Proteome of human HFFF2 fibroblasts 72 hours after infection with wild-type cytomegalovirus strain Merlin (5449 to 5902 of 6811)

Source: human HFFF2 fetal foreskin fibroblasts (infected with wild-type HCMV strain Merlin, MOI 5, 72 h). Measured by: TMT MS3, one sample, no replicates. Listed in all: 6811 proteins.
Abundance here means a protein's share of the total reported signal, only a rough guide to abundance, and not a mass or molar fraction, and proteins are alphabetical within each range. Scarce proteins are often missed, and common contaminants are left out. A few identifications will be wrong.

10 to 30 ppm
Protein AATF (AATF); ATP-binding cassette sub-family B member 6 (ABCB6); Tyrosine-protein kinase ABL1 (ABL1); A disintegrin and metalloproteinase with thrombospondin motifs 4 (ADAMTS4); Arf-GAP with dual PH domain-containing protein 1 (ADAP1); Adenylate cyclase type 6 (ADCY6); Adenylate cyclase type 9 (ADCY9); Adipogenesis regulatory factor (ADIRF); AFG1-like ATPase (AFG1L); Aryl hydrocarbon receptor (AHR); Retinaldehyde dehydrogenase 3 (ALDH1A3); GDP-Man:Man(3)GlcNAc(2)-PP-Dol alpha-1,2-mannosyltransferase (ALG11); Alsin (ALS2); E3 ubiquitin-protein ligase AMFR (AMFR); Anaphase-promoting complex subunit 1 (ANAPC1); Protein angel homolog 2 (ANGEL2); Serine/threonine-protein phosphatase 6 regulatory ankyrin repeat subunit B (ANKRD44); Ankyrin repeat domain-containing protein 46 (ANKRD46); Acidic leucine-rich nuclear phosphoprotein 32 family member E (ANP32E); AP-3 complex subunit sigma-2 (AP3S2); AP-4 complex subunit mu-1 (AP4M1); AP-5 complex subunit mu-1 (AP5M1); DNA dC->dU-editing enzyme APOBEC-3G (APOBEC3G).
Arf-GAP with Rho-GAP domain, ANK repeat and PH domain-containing protein 3 (ARAP3); ADP-ribosylation factor-related protein 1 (ARFRP1); Rho GTPase-activating protein 24 (ARHGAP24); ADP-ribosylation factor-like protein 10 (ARL10); PRA1 family protein 3 (ARL6IP5); Arf-GAP with SH3 domain, ANK repeat and PH domain-containing protein 3 (ASAP3); Activating signal cointegrator 1 complex subunit 1 (ASCC1); Autophagy-related protein 101 (ATG101); ATP synthase F(1) complex subunit epsilon, mitochondrial (ATP5F1E); Phospholipid-transporting ATPase IC (ATP8B1); Methylglutaconyl-CoA hydratase, mitochondrial (AUH); Lipid droplet-regulating VLDL assembly factor AUP1 (AUP1); Tyrosine-protein kinase receptor UFO (AXL); 5-azacytidine-induced protein 2 (AZI2); Beta-1,4-glucuronyltransferase 1 (B4GAT1); Transcription regulator protein BACH1 (BACH1); Bromodomain adjacent to zinc finger domain protein 2A (BAZ2A); B-cell CLL/lymphoma 7 protein family member C (BCL7C); B-cell CLL/lymphoma 9 protein (BCL9); B-cell CLL/lymphoma 9-like protein (BCL9L); D-beta-hydroxybutyrate dehydrogenase, mitochondrial (BDH1); BET1-like protein (BET1L); Biglycan (BGN).
Baculoviral IAP repeat-containing protein 2 (BIRC2); Baculoviral IAP repeat-containing protein 5 (BIRC5); Bone morphogenetic protein receptor type-2 (BMPR2); Integrator complex assembly factor BRAT1 (BRAT1); Bromodomain-containing protein 1 (BRD1); Uncharacterized protein C11orf96 (C11orf96); UPF0449 protein C19orf25 (C19orf25); C1GALT1-specific chaperone 1 (C1GALT1C1); UPF0538 protein C2orf76 (C2orf76); UPF0598 protein C8orf82 (C8orf82); Calcium/calmodulin-dependent protein kinase type 1 (CAMK1); Caprin-2 (CAPRIN2); Caspase-8 (CASP8); E3 SUMO-protein ligase CBX4 (CBX4); Thyroid transcription factor 1-associated protein 26 (CCDC59); Coiled-coil domain-containing protein 77 (CCDC77); Cyclin-T2 (CCNT2); Programmed cell death 1 ligand 1 (CD274); CD320 antigen (CD320); CD82 antigen (CD82); Translation initiation factor eIF2 assembly protein (CDC123); Anaphase-promoting complex subunit CDC26 (CDC26); Cdc42 effector protein 1 (CDC42EP1).
Cyclin-dependent kinase 4 (CDK4); Cyclin-dependent kinase-like 5 (CDKL5); Cyclin-dependent kinase inhibitor 1B (CDKN1B); Cyclin-dependent kinase inhibitor 2A (CDKN2A); CCAAT/enhancer-binding protein beta (CEBPB); Centrosomal protein of 128 kDa (CEP128); Centrosome-associated protein CEP250 (CEP250); Choline/ethanolaminephosphotransferase 1 (CEPT1); Centrin-3 (CETN3); Cilia- and flagella-associated protein 410 (CFAP410); CGG triplet repeat-binding protein 1 (CGGBP1); Glutathione-specific gamma-glutamylcyclotransferase 1 (CHAC1); Glutathione-specific gamma-glutamylcyclotransferase 2 (CHAC2); Coiled-coil-helix-coiled-coil-helix domain-containing protein 10, mitochondrial (CHCHD10); Serine/threonine-protein kinase Chk1 (CHEK1); Choline/ethanolamine kinase (CHKB); Rab proteins geranylgeranyltransferase component A 2 (CHML); Charged multivesicular body protein 3 (CHMP3); Chondroitin sulfate synthase 2 (CHPF); Protein capicua homolog (CIC); Cyclin-dependent kinase 2-interacting protein (CINP); Dual specificity protein kinase CLK3 (CLK3); Bis(monoacylglycero)phosphate synthase CLN5 (CLN5).
COX assembly mitochondrial protein 2 homolog (CMC2); CKLF-like MARVEL transmembrane domain-containing protein 6 (CMTM6); Metal transporter CNNM3 (CNNM3); Cytochrome c oxidase assembly factor 1 homolog (COA1); Cytochrome c oxidase assembly factor 3 homolog, mitochondrial (COA3); Collagen alpha-1(XI) chain (COL11A1); Atypical kinase COQ8B, mitochondrial (COQ8B); Coronin-2A (CORO2A); Cytochrome c oxidase assembly protein COX19 (COX19); Cytochrome c oxidase subunit 7A2, mitochondrial (COX7A2); CWF19-like protein 2 (CWF19L2); Uncharacterized protein CXorf38 (CXorf38); m7GpppN-mRNA hydrolase (DCP2); dCTP pyrophosphatase 1 (DCTPP1); Putative hydrolase DDAH2 (DDAH2); Triacylglycerol hydrolase DDHD2 (DDHD2); 2-oxoadipate dehydrogenase complex component E1 (DHTKD1); Disco-interacting protein 2 homolog C (DIP2C); DnaJ homolog subfamily A member 4 (DNAJA4); DnaJ homolog subfamily C member 25 (DNAJC25); Dynein axonemal light chain 1 (DNAL1); Diphthine methyltransferase (DPH7); Ribonuclease 3 (DROSHA).
Desmoglein-2 (DSG2); Dymeclin (DYM); Cytoplasmic dynein 2 heavy chain 1 (DYNC2H1); E2F-associated phosphoprotein (EAPP); Receptor-binding cancer antigen expressed on SiSo cells (EBAG9); EF-hand calcium-binding domain-containing protein 14 (EFCAB14); EGF-containing fibulin-like extracellular matrix protein 2 (EFEMP2); EARP and GARP complex-interacting protein 1 (EIPR1); EMILIN-2 (EMILIN2); Nucleoside diphosphate phosphatase ENTPD5 (ENTPD5); ERI1 exoribonuclease 3 (ERI3); Glutamate-rich protein 5 (ERICH5); Coagulation factor X (F10); Serine protease FAM111A (FAM111A); Protein FAM133B (FAM133B); Protein FAM234A (FAM234A); FAST kinase domain-containing protein 2, mitochondrial (FASTKD2); F-box DNA helicase 1 (FBH1); Probable fibrosin-1 (FBRS); F-box only protein 11 (FBXO11); F-box only protein 38 (FBXO38); F-BAR and double SH3 domains protein 2 (FCHSD2); FYVE, RhoGEF and PH domain-containing protein 1 (FGD1).
FHF complex subunit HOOK-interacting protein 1B (FHIP1B); Bis(5'-adenosyl)-triphosphatase (FHIT); Friend leukemia integration 1 transcription factor (FLI1); Formin-1 (FMN1); Protein farnesyltransferase subunit beta (FNTB); Forkhead box protein K2 (FOXK2); Forkhead box protein P1 (FOXP1); FERM domain-containing protein 4A (FRMD4A); 40S small subunit processome assembly factor 1 (FSAF1); Tyrosine-protein kinase Fyn (FYN); Frizzled-7 (FZD7); Galactose-1-phosphate uridylyltransferase (GALT); Glutamyl-tRNA(Gln) amidotransferase subunit C, mitochondrial (GATC); Beta-1,3-galactosyl-O-glycosyl-glycoprotein beta-1,6-N-acetylglucosaminyltransferase (GCNT1); Gem-associated protein 6 (GEMIN6); Glucose-induced degradation protein 4 homolog (GID4); Glycosyltransferase 8 domain-containing protein 2 (GLT8D2); Glucocorticoid modulatory element-binding protein 1 (GMEB1); Guanine nucleotide-binding protein G(i) subunit alpha-3 (GNAI3); Guanine nucleotide-binding protein G(q) subunit alpha (GNAQ); Glycerol-3-phosphate acyltransferase 4 (GPAT4); Glutathione peroxidase 3 (GPX3); Protein Aster-B (GRAMD1B).
Transcription initiation factor IIB (GTF2B); GTP-binding protein 10 (GTPBP10); Histone H1.1 (H1-1); Histone H1.3 (H1-3); Abasic site processing protein HMCES (HMCES); Histamine N-methyltransferase (HNMT); BLOC-2 complex member HPS5 (HPS5); BLOC-2 complex member HPS6 (HPS6); Heat shock 70 kDa protein 1-like (HSPA1L); Interferon alpha-inducible protein 27-like protein 2 (IFI27L2); Interferon-induced protein 44 (IFI44); Interferon-induced transmembrane protein 1 (IFITM1); Intraflagellar transport protein 80 homolog (IFT80); Inositol polyphosphate-5-phosphatase A (INPP5A); Integrator complex subunit 12 (INTS12); IQ motif and SEC7 domain-containing protein 1 (IQSEC1); Interferon regulatory factor 9 (IRF9); E3 ubiquitin-protein ligase Itchy homolog (ITCH); KICSTOR complex protein ITFG2 (ITFG2); Integrin alpha-4 (ITGA4); Junctophilin-2 (JPH2); Katanin p60 ATPase-containing subunit A1 (KATNA1); Katanin p60 ATPase-containing subunit A-like 1 (KATNAL1).
Kelch repeat and BTB domain-containing protein 8 (KBTBD8); Lysine-specific demethylase 5A (KDM5A); Dyslexia-associated protein KIAA0319-like protein (KIAA0319L); Uncharacterized protein KIAA0930 (KIAA0930); Kinesin-like protein KIF20B (KIF20B); Kinesin-like protein KIFC3 (KIFC3); Kelch-like protein 25 (KLHL25); Leukocyte receptor cluster member 1 (LENG1); Galectin-related protein (LGALSL); Phosphatidate phosphatase LPIN3 (LPIN3); Leupaxin (LPXN); Ligand-dependent nuclear receptor-interacting factor 1 (LRIF1); Leucine-rich repeat-containing protein 14 (LRRC14); Leucine-rich repeat-containing protein 17 (LRRC17); U6 snRNA-associated Sm-like protein LSm3 (LSM3); Leucine-zipper-like transcriptional regulator 1 (LZTR1); Leucine zipper putative tumor suppressor 2 (LZTS2); MAD2L1-binding protein (MAD2L1BP); Transcription factor MafF (MAFF); Melanoma-associated antigen D4 (MAGED4); MAM domain-containing protein 2 (MAMDC2); Mannosyl-oligosaccharide 1,2-alpha-mannosidase IA (MAN1A1); Microtubule-associated protein 1 light chain 3 alpha (MAP1LC3A).
Microtubule-associated protein RP/EB family member 3 (MAPRE3); Microtubule-associated protein tau (MAPT); E3 ubiquitin-protein ligase MARCHF6 (MARCHF6); Meiosis regulator and mRNA stability factor 1 (MARF1); Myc-associated zinc finger protein (MAZ); Acyl-coenzyme A thioesterase MBLAC2 (MBLAC2); Midkine (MDK); Mediator of RNA polymerase II transcription subunit 11 (MED11); Mediator of RNA polymerase II transcription subunit 30 (MED30); Menin (MEN1); E3 ubiquitin-protein ligase MGRN1 (MGRN1); Mitotic deacetylase-associated SANT domain protein (MIDEAS); Mesoderm induction early response protein 2 (MIER2); Cobalamin trafficking protein CblD (MMADHC); ER membrane protein complex subunit 5 (MMGT1); 72 kDa type IV collagenase (MMP2); Vacuolar fusion protein MON1 homolog B (MON1B); MAGUK p55 subfamily member 2 (MPP2); Large ribosomal subunit protein bL21m (MRPL21); Large ribosomal subunit protein uL22m (MRPL22); Large ribosomal subunit protein mL55 (MRPL55); Cytochrome c oxidase subunit 2 (MT-CO2); Mitochondrial amidoxime reducing component 2 (MTARC2).
Methionyl-tRNA formyltransferase, mitochondrial (MTFMT); Mitochondrial fission process protein 1 (MTFP1); Phosphatidylinositol-3,5-bisphosphate 3-phosphatase MTMR3 (MTMR3); Mitochondrial transcription rescue factor 1 (MTRES1); Mitochondrial ubiquitin ligase activator of NFKB 1 (MUL1); Myosin-14 (MYH14); N-alpha-acetyltransferase 30 (NAA30); NAC-alpha domain-containing protein 1 (NACAD); N-acetylglucosamine-1-phosphodiester alpha-N-acetylglucosaminidase (NAGPA); N-acylneuraminate-9-phosphatase (NANP); Nucleosome assembly protein 1-like 5 (NAP1L5); Arylamine N-acetyltransferase 1 (NAT1); Condensin-2 complex subunit H2 (NCAPH2); Nuclear receptor coactivator 2 (NCOA2); Nuclear receptor coactivator 6 (NCOA6); Protein NDRG4 (NDRG4); NADH dehydrogenase [ubiquinone] 1 alpha subcomplex subunit 11 (NDUFA11); Adaptin ear-binding coat-associated protein 1 (NECAP1); Neurofilament heavy polypeptide (NEFH); Serine/threonine-protein kinase Nek1 (NEK1); Actin remodeling regulator NHS (NHS); Ninein (NIN); 60S ribosome subunit biogenesis protein NIP7 homolog (NIP7).
Nucleolar protein 12 (NOL12); Nucleolar protein 3 (NOL3); Nucleolar protein 9 (NOP9); Carboxyl-terminal PDZ ligand of neuronal nitric oxide synthase protein (NOS1AP); Nuclear receptor-binding protein 2 (NRBP2); Non-structural maintenance of chromosomes element 1 homolog (NSMCE1); 5'(3')-deoxyribonucleotidase, cytosolic type (NT5C); Iron-sulfur cluster transfer protein NUBPL (NUBPL); U8 snoRNA-decapping enzyme (NUDT16); Numb-like protein (NUMBL); Overexpressed in colon carcinoma 1 protein (OCC1); Oligophrenin-1 (OPHN1); OTU domain-containing protein 5 (OTUD5); Deubiquitinase OTUD6B (OTUD6B); Esterase OVCA2 (OVCA2); ATPase PAAT (PAAT); Pre-B-cell leukemia transcription factor 2 (PBX2); Polycomb group RING finger protein 5 (PCGF5); mRNA (2'-O-methyladenosine-N(6)-)-methyltransferase (PCIF1); Phosphatidylcholine transfer protein (PCTP); PDZ domain-containing protein 11 (PDZD11); Peroxisomal targeting signal 1 receptor (PEX5); CDP-diacylglycerol--glycerol-3-phosphate 3-phosphatidyltransferase, mitochondrial (PGS1).
PHD finger protein 10 (PHF10); PHD finger protein 20 (PHF20); PH domain leucine-rich repeat-containing protein phosphatase 2 (PHLPP2); GPI ethanolamine phosphate transferase 3, catalytic subunit (PIGO); GPI-anchor transamidase component PIGU (PIGU); Peptidyl-prolyl cis-trans isomerase NIMA-interacting 1 (PIN1); Type 1 phosphatidylinositol 4,5-bisphosphate 4-phosphatase (PIP4P1); Phosphatidylinositol 4-phosphate 5-kinase type-1 gamma (PIP5K1C); Lysosomal phospholipase A and acyltransferase (PLA2G15); Pleckstrin (PLEK); Plexin-D1 (PLXND1); Phorbol-12-myristate-13-acetate-induced protein 1 (PMAIP1); DNA polymerase delta subunit 2 (POLD2); DNA-directed RNA polymerase III subunit RPC3 (POLR3C); DNA-directed RNA polymerase III subunit RPC5 (POLR3E); Serine/threonine-protein phosphatase 2A 56 kDa regulatory subunit alpha isoform (PPP2R5A); PRA1 family protein 2 (PRAF2); Inactive tyrosine-protein kinase PRAG1 (PRAG1); cAMP-dependent protein kinase type I-beta regulatory subunit (PRKAR1B); Serine/threonine-protein kinase D2 (PRKD2); Protein arginine N-methyltransferase 9 (PRMT9); Phosphoribosyltransferase domain-containing protein 1 (PRTFDC1); Exopolyphosphatase PRUNE1 (PRUNE1).
Proteasome assembly chaperone 3 (PSMG3); Phosphatidylserine synthase 2 (PTDSS2); Tyrosine-protein phosphatase non-receptor type 14 (PTPN14); Receptor-type tyrosine-protein phosphatase alpha (PTPRA); Securin (PTTG1); Pseudouridylate synthase PUS7L (PUS7L); Ras-related protein Rab-24 (RAB24); Ras-related protein Rab-33A (RAB33A); GEL complex subunit OPTI (RAB5IF); Cell cycle checkpoint protein RAD17 (RAD17); Ral GTPase-activating protein subunit beta (RALGAPB); Rap guanine nucleotide exchange factor 6 (RAPGEF6); RING finger and CHY zinc finger domain-containing protein 1 (RCHY1); Rho-related GTP-binding protein RhoB (RHOB); Rhophilin-2 (RHPN2); RAB7A-interacting MON1-CCZ1 complex subunit 1 (RIMOC1); Zinc finger protein Rlf (RLF); E3 ubiquitin-protein transferase RMND5B (RMND5B); E3 ubiquitin-protein ligase RNF13 (RNF13); E3 ubiquitin-protein ligase RNF5 (RNF5); Renalase (RNLS); Roundabout homolog 1 (ROBO1); Ribosome production factor 1 (RPF1).
Ribosomal protein S6 kinase alpha-4 (RPS6KA4); Ribosomal protein S6 kinase beta-1 (RPS6KB1); Ribosomal protein S6 kinase delta-1 (RPS6KC1); NAD(P)H oxidoreductase RTN4IP1, mitochondrial (RTN4IP1); Ribitol-5-phosphate xylosyltransferase 1 (RXYLT1); SAYSvFN domain-containing protein 1 (SAYSD1); Protein SCAI (SCAI); Secretory carrier-associated membrane protein 2 (SCAMP2); SCAN domain-containing protein 3 (SCAND3); Secernin-3 (SCRN3); SEC14-like protein 1 (SEC14L1); Selenocysteine insertion sequence-binding protein 2-like (SECISBP2L); Selenoprotein H (SELENOH); Protein adenylyltransferase SelO, mitochondrial (SELENOO); Sentrin-specific protease 1 (SENP1); Sentrin-specific protease 8 (SENP8); Neuronal-specific septin-3 (SEPTIN3); Pigment epithelium-derived factor (SERPINF1); Histone-lysine N-methyltransferase SETD7 (SETD7); SH3 domain-binding protein 5-like (SH3BP5L); Leucine-rich repeat protein SHOC-2 (SHOC2); E3 ubiquitin-protein ligase SHPRH (SHPRH); NAD-dependent protein deacylase sirtuin-6 (SIRT6).
Solute carrier family 15 member 4 (SLC15A4); Monocarboxylate transporter 1 (SLC16A1); Mitochondrial thiamine pyrophosphate carrier (SLC25A19); Solute carrier family 25 member 44 (SLC25A44); Solute carrier family 35 member G2 (SLC35G2); Zinc transporter ZIP10 (SLC39A10); Sodium/hydrogen exchanger 6 (SLC9A6); Slit homolog 3 protein (SLIT3); Mothers against decapentaplegic homolog 5 (SMAD5); Small nuclear ribonucleoprotein E (SNRPE); Beta-1-syntrophin (SNTB1); Sorting nexin-11 (SNX11); Spermatogenesis-associated protein 20 (SPATA20); Maspardin (SPG21); Protein spinster homolog 1 (SPNS1); Sushi repeat-containing protein SRPX (SRPX); Serine/arginine-rich splicing factor 8 (SRSF8); Sulfiredoxin-1 (SRXN1); Protein phosphatase Slingshot homolog 1 (SSH1); Protein phosphatase Slingshot homolog 2 (SSH2); RNA polymerase II subunit A C-terminal domain phosphatase SSU72 (SSU72); CMP-N-acetylneuraminate-beta-galactosamide-alpha-2,3-sialyltransferase 4 (ST3GAL4); AMSH-like protease (STAMBPL1).
START domain-containing protein 10 (STARD10); StAR-related lipid transfer protein 9 (STARD9); Syntaxin-17 (STX17); Syntaxin-6 (STX6); Syntaxin-binding protein 4 (STXBP4); Formylglycine-generating enzyme (SUMF1); Transcription initiation factor TFIID subunit 2 (TAF2); Transcription initiation factor TFIID subunit 9 (TAF9); Transmembrane anterior posterior transformation protein 1 homolog (TAPT1); Threonine--tRNA ligase, mitochondrial (TARS2); TBC1 domain family member 20 (TBC1D20); TBC1 domain family member 22B (TBC1D22B); Transcription elongation factor A protein 3 (TCEA3); Testis development-related protein (TDRP); Transcription elongation factor, mitochondrial (TEFM); Telomeric repeat-binding factor 1 (TERF1); Testis-expressed protein 30 (TEX30); Tissue factor pathway inhibitor (TFPI); Thrombospondin-2 (THBS2); Protein THEMIS2 (THEMIS2); Thrombospondin type-1 domain-containing protein 4 (THSD4); Mitochondrial import inner membrane translocase subunit Tim10 B (TIMM10B); Mitochondrial import inner membrane translocase subunit Tim29 (TIMM29).
Transmembrane protein 106B (TMEM106B); Transmembrane protein 119 (TMEM119); Transmembrane protein 120A (TMEM120A); Protein kish-A (TMEM167A); Transmembrane protein 33 (TMEM33); Trimeric intracellular cation channel type B (TMEM38B); Transmembrane protein 9B (TMEM9B); Tumor necrosis factor alpha-induced protein 3 (TNFAIP3); Poly [ADP-ribose] polymerase tankyrase-1 (TNKS); Target of Myb1 membrane trafficking protein (TOM1); EKC/KEOPS complex subunit TP53RK (TP53RK); Tumor protein D52 (TPD52); Tumor protein p63-regulated gene 1-like protein (TPRG1L); TraB domain-containing protein (TRABD); Tumor necrosis factor receptor type 1-associated DEATH domain protein (TRADD); TNF receptor-associated factor 3 (TRAF3); Transcriptional-regulating factor 1 (TRERF1); Zinc finger transcription factor Trps1 (TRPS1); Transient receptor potential cation channel subfamily V member 4 (TRPV4); TSC22 domain family protein 1 (TSC22D1); TSC22 domain family protein 2 (TSC22D2); Testis-specific Y-encoded-like protein 2 (TSPYL2); Tetratricopeptide repeat protein 21B (TTC21B).
Gamma-tubulin complex component 6 (TUBGCP6); Golgi apparatus membrane protein TVP23 homolog B (TVP23B); Twisted gastrulation protein homolog 1 (TWSG1); Thioredoxin, mitochondrial (TXN2); Ubiquitin-conjugating enzyme E2 E2 (UBE2E2); Ubiquitin-conjugating enzyme E2 R2 (UBE2R2); Ufm1-specific protease 2 (UFSP2); E3 ubiquitin-protein ligase UHRF2 (UHRF2); Viral interleukin-10 homolog (UL111A) from Human cytomegalovirus; Envelope glycoprotein UL130 (UL130) from Human cytomegalovirus; Protein UL133 (UL133) from Human cytomegalovirus; Protein UL17 (UL17) from Human cytomegalovirus; Protein unc-119 homolog B (UNC119B); Protein unc-93 homolog B1 (UNC93B1); Ubiquinol-cytochrome c reductase complex assembly factor 1 (UQCC1); Cytochrome b-c1 complex subunit 6, mitochondrial (UQCRH); Uncharacterized protein US12 (US12) from Human cytomegalovirus; Membrane protein US14 (US14) from Human cytomegalovirus; Envelope protein US28 (US28) from Human cytomegalovirus; Ubiquitin carboxyl-terminal hydrolase 42 (USP42); Protein UXT (UXT); Vesicle-associated membrane protein 7 (VAMP7); Vacuolar ATPase assembly protein VMA12 (VMA12).
Vacuolar ATPase assembly protein VMA22 (VMA22); Vacuolar protein sorting-associated protein 37C (VPS37C); Serine/threonine-protein kinase VRK3 (VRK3); WD repeat-containing protein 7 (WDR7); Xaa-Pro aminopeptidase 3 (XPNPEP3); Xylosyltransferase 1 (XYLT1); Protein YIPF6 (YIPF6); Zinc finger and BTB domain-containing protein 14 (ZBTB14); Zinc finger and BTB domain-containing protein 17 (ZBTB17); Zinc finger CCHC domain-containing protein 17 (ZCCHC17); Palmitoyltransferase ZDHHC20 (ZDHHC20); Zinc finger protein 131 (ZNF131); Zinc finger protein 428 (ZNF428); Zinc finger protein 48 (ZNF48); Zinc finger protein 592 (ZNF592); Zinc-regulated GTPase metalloprotein activator 1B (ZNG1B); Zinc finger SWIM domain-containing protein 8 (ZSWIM8).